**Rattus norvegicus Protein XRP2 (Rp2)**

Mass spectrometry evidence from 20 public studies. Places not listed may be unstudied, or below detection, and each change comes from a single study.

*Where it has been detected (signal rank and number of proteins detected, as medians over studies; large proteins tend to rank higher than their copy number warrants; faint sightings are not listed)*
- right atrium [no. 1900 of 5700 (1 study)]
- kidney tubules [no. 2000 of 5900 (1 study)]
- medial prefrontal cortex [no. 1800 of 4500 (1 study)]
- glomerulus [no. 2200 of 6200 (1 study)]
- left ventricle [no. 2100 of 5400 (1 study)]
- frontal cortex [no. 2400 of 6700 (1 study)]
- urine [no. 1300 of 1900 (1 study)]
- brain [no. 2400 of 6100 (2 studies, 1900 to 2900)]
- left atrium [no. 2500 of 5600 (1 study)]
- NR8383 cells [no. 2700 of 6000 (1 study)]
- right ventricle [no. 2600 of 5300 (1 study)]
- kidney [no. 3100 of 7600 (2 studies, 2100 to 4100)]
- lung [no. 3200 of 7600 (2 studies, 3100 to 3200)]
- spermatids [no. 2400 of 4200 (1 study)]
- cerebellum molecular layer [no. 2700 of 5100 (1 study)]
- R28 cells [no. 2500 of 4200 (1 study)]
- spermatocytes [no. 2700 of 4300 (1 study)]
- Sertoli cells [no. 2800 of 4400 (1 study)]
- bone marrow mesenchymal stromal cells [no. 3700 of 7300 (1 study)]
- cerebellar white matter [no. 3300 of 4900 (1 study)]
- hippocampus [no. 4300 of 8500 (2 studies, 4200 to 4400)]
- cultured neuronal cells [no. 4000 of 6300 (1 study)]
- INS-1E cells [no. 5100 of 10000 (1 study)]
- neurointermediate lobe of pituitary [no. 4700 of 7000 (1 study)]

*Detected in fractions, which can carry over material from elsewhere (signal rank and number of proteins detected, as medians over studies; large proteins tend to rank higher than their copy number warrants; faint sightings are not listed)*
- INS-1E cells, nucleus [no. 1300 of 9300 (1 study)]
- L6 myoblasts, membranes [no. 1400 of 6200 (1 study)]

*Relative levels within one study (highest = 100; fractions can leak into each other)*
- right atrium 100, left atrium 61, left ventricle 53, right ventricle 35
- fractions of INS-1E cells: nucleus 100, whole 9, membranes 9, cytoplasm 2

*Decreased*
- 7-day myotubes vs undifferentiated myoblasts [membrane-enriched fraction of rat L6 myoblast cell line differentiated into myotubes]: 1.5x (n=3)

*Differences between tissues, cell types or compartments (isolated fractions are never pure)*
- cytoplasm vs total lysate [Rattus norvegicus INS-1E cells]: 6.8x lower (n=3)
- nucleus vs total lysate [Rattus norvegicus INS-1E cells]: 11x higher (n=3)
- right atrium vs right ventricle [heart tissue of rats]: 2.8x higher (n=3)